Bifunctional purine biosynthesis protein PurH (purH) in Bacillus subtilis [P12048]

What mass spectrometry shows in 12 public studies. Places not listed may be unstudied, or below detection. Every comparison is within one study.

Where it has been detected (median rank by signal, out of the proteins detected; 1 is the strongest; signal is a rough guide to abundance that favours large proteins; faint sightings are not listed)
pellicle biofilm: rank 61 of 2500 (1 study)
spores: rank 270 of 1800 (1 study)
spores and germinating cells: rank 270 of 1500 (1 study)
cultured cells: rank 420 of 1600 (7 studies, 55 to 1100)

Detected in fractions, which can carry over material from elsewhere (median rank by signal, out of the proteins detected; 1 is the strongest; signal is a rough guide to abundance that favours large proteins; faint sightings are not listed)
cultured cells, cytosol: rank 93 of 1100 (1 study)

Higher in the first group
subtilin-induced IsaA production (2 h) vs non-induced [crude membrane fraction of Bacillus subtilis 168 carrying pRAG3::isaA grown in LB medium]: quantified only in IsaA induced (n=3)
60 min at 54 °C vs before heat shock, wild type [Bacillus subtilis cultures grown in LB medium at 37 °C]: 2.1x (n=3)
60 min at 54 °C vs before heat shock, ymcA deletion [Bacillus subtilis cultures grown in LB medium at 37 °C]: 2x (n=3)
transition phase vs late exponential phase, wild type [Bacillus subtilis 168 cells grown in LB]: 2x (n=4)
transition phase vs late exponential phase, ymcA deletion [Bacillus subtilis 168 cells grown in LB]: 5.8x (n=4)
transition phase vs late exponential phase, (p)ppGpp0 ymcA double mutant [Bacillus subtilis 168 cells grown in LB]: 1.6x (n=4)
20 h vs 8 h of biofilm growth [pellicle biofilm of Bacillus subtilis NCIB 3610]: 2.1x (n=3)

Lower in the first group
ymcA deletion vs wild type, late exponential phase [Bacillus subtilis 168 cells grown in LB]: 3.3x (n=4)
ymcA deletion vs (p)ppGpp0 parent, late exponential phase [Bacillus subtilis 168 cells grown in LB]: 5.4x (n=4)